GREM2 – Gremlin-2 in Homo sapiens [Q9H772]

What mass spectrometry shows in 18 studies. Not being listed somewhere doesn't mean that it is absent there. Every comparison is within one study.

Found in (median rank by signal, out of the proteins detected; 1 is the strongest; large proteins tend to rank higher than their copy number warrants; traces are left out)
- lung fibroblasts on scaffold [rank 250 of 390 (1 study)]
- skin fibroblasts [rank 2200 of 4700 (4 studies, 400 to 3400)]
- gingival fibroblasts (Homo sapiens with Human alphaherpesvirus 1) [rank 2700 of 5200 (1 study)]
- NCI-H1650 cells [rank 2300 of 3300 (1 study)]
- dermal fibroblasts [rank 3200 of 5900 (3 studies, 2100 to 3700)]
- iPSC-derived cardiomyocytes [rank 4200 of 6500 (1 study)]
- prostate cancer organoids [rank 4900 of 7100 (1 study)]
- foreskin fibroblasts [rank 5800 of 8800 (1 study)]
- embryoid bodies [rank 6200 of 8900 (1 study)]

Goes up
- 10-week cortical organoids differentiated from human induced pluripotent stem cells vs human induced pluripotent stem cells (UCLiOO017-A-1 line); cortical organoids (IDMA medium) vs undifferentiated iPSCs: quantified only in IDMA organoid (n=3)
- 10-week cortical organoids differentiated from human induced pluripotent stem cells vs human induced pluripotent stem cells (UCLiOO017-A-1 line); cortical organoids (BrainPhys medium) vs undifferentiated iPSCs: quantified only in BrainPhys organoid (n=3)
- embryoid bodies differentiated from human HS980 embryonic stem cells vs human HS980 embryonic stem cells; embryoid body differentiation vs undifferentiated stem cells: 2.6-fold (n=3)
- human H9 embryonic stem cell-derived induced neurons at day 20 of differentiation; ATG12 knockout vs wild type: 1.5-fold (n=4)
- human iPSC-derived cardiomyocytes; day 60 vs day 5 of maturation, wild type: quantified only in WT day 60 flat (n=3)
- human iPSC-derived cardiomyocytes; day 60 vs day 5 of maturation, cTnC D65A mutant: quantified only in D65A day 60 flat (n=3)
- human Ff-I01 iPSCs differentiated into hepatocyte-like cells in 2D culture; day 4 of differentiation vs day 0 iPSCs: 7.6-fold (n=2)
- human Ff-I01 iPSCs differentiated into hepatocyte-like cells in 2D culture; day 7 of differentiation vs day 0 iPSCs: 7-fold (n=3)
- human Ff-I01 iPSCs differentiated into hepatocyte-like cells in 2D culture; day 9 of differentiation vs day 0 iPSCs: 6.1-fold (n=3)
- human Ff-I01 iPSCs differentiated into hepatocyte-like cells in 2D culture; day 11 of differentiation vs day 0 iPSCs: 4.9-fold (n=3); this study has 2 more such comparisons

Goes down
- human gingival fibroblasts cultured in vitro; HSV-1 infection 48 h vs 0 h: 1.7-fold (n=3)
- human gingival fibroblasts cultured in vitro; HSV-1 infection 72 h vs 0 h: 1.7-fold (n=3)
- proliferative early-passage human IMR90 lung fibroblasts; DMAG-17 (3 days) vs untreated: 1.8-fold (n=3)
- human induced pluripotent stem cells 201B7 vs human dermal fibroblasts HDF1388 in culture; iPSC 201B7 vs parental dermal fibroblasts: quantified only in Fibroblasts (n=3)